== F-box/LRR-repeat protein 17 (Fbxl17), Mus musculus ==

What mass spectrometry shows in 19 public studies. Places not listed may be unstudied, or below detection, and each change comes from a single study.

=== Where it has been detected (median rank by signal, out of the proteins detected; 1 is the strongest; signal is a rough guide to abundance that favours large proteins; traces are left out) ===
- suprachiasmatic nucleus | no. 1000 of 1500 (1 study)
- striatum | no. 3600 of 6500 (3 studies, 2300 to 5600)
- primary neurons | no. 4700 of 9200 (1 study)
- ovary | no. 4000 of 5900 (1 study)
- brain | no. 5100 of 9400 (3 studies, 5100 to 6500)
- cortical neurons | no. 4700 of 6900 (1 study)
- testis | no. 5400 of 8600 (1 study)
- retina | no. 5000 of 7300 (1 study)
- hippocampus | no. 5000 of 7300 (3 studies, 2500 to 5200)
- MIN6 cells | no. 5700 of 8300 (1 study)
- glomeruli | no. 6200 of 9700 (1 study)

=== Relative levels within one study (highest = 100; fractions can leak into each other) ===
- tectum 100, striatum 69, septum 65, hippocampus 58, down to cerebellum 37

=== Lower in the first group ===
- splenic CD23+ B cells from mice, purified and stimulated in vitro; TLR9 ligand added vs none, in wild-type B cells stimulated with anti-IgM and anti-CD40: 1.6-fold (n=4)
- splenic CD23+ B cells from mice, purified and stimulated in vitro; TLR9 ligand added vs none, in Rock1 knockout B cells stimulated with anti-IgM and anti-CD40: 1.7-fold (n=4)
- liver of mice; liver-specific Lonp1 knockout vs wild type: 1.5-fold (n=3)

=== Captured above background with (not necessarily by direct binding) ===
- streptavidin pull-downs of APEX2-biotinylated proteins from the substantia nigra pars compacta of adult mice with Anxa1-Cre-targeted dopamine neurons; Anxa1-Cre APEX2 pull-down vs Cre-negative control, Lrrk2 G2019S vehicle: quantified only in G2019S vehicle (n=3)